== MTSS2 – MTSS I-BAR domain containing 2 in Macaca fascicularis ==

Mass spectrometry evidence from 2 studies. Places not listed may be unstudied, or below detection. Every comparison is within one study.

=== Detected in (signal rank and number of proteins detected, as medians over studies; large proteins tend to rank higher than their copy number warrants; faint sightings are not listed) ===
  cerebral cortex  #870 of 5300 (1 study)
  spinal cord  #1100 of 5200 (1 study)

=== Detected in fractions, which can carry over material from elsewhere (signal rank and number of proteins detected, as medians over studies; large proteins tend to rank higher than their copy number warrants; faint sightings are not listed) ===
  cerebral cortex, synaptosomes  #2300 of 7900 (1 study)